## MYL12A, Uncharacterized protein in Gallus gallus

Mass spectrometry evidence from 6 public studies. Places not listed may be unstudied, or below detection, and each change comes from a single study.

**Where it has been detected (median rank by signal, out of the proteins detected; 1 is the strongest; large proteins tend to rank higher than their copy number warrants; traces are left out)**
• brain | rank 190 of 6300 (1 study)
• chondrogenic micromass culture | rank 260 of 5900 (1 study)
• liver | rank 500 of 5300 (1 study)
• embryonic fibroblasts | rank 340 of 2300 (1 study)
• breast muscle | rank 270 of 400 (1 study)

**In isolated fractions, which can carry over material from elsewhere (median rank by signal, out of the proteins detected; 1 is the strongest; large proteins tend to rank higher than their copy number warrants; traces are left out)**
• DT40 cells, chromatin | rank 950 of 5700 (1 study)

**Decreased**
• day 15 vs day 1 of chondrogenic culture — chondrogenic micromass cultures from chicken embryonic limb bud chondroprogenitor cells — 2.1x (n=3)
• day 6 vs day 1 of chondrogenic culture — chondrogenic micromass cultures from chicken embryonic limb bud chondroprogenitor cells — 17x (n=3)